# artJ (L-arginine ABC transporter-periplasmic binding subunit), Pseudomonas putida [Q88R52]

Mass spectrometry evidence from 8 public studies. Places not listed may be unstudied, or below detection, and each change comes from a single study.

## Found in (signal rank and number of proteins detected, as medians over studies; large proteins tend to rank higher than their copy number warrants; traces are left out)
* cultured cells  no. 310 of 2100 (8 studies, middle half 230 to 350)

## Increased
* CRISPRi PP_0368+PP_0437 vs control strain, in Pseudomonas putida KT2440 CRISPRi strains engineered for isoprenol production: 1.6-fold (n=3)
* CRISPRi PP_0368+PP_0528+PP_0812 vs control strain, in Pseudomonas putida KT2440 CRISPRi strains engineered for isoprenol production: 1.8-fold (n=3)
* CRISPRi PP_0368+PP_0751+PP_0812+PP_0815 vs control strain, in Pseudomonas putida KT2440 CRISPRi strains engineered for isoprenol production: 1.6-fold (n=3)
* CRISPRi PP_0368+PP_0751+PP_0812 vs control strain, in Pseudomonas putida KT2440 CRISPRi strains engineered for isoprenol production: 1.7-fold (n=3); this study has 12 more such comparisons

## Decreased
* p-coumarate added to D-alanine and L-malate vs D-alanine and L-malate alone, in engineered Pseudomonas putida KT2440 strain grown in M9 minimal medium: 1.7-fold (n=3)
* 0.5 uM PQQ vs DMSO, start-phase culture, in Pseudomonas putida KT2440 cells: 2-fold (n=4)
* 50 uM PQQ vs DMSO, start-phase culture, in Pseudomonas putida KT2440 cells: 2.8-fold (n=4)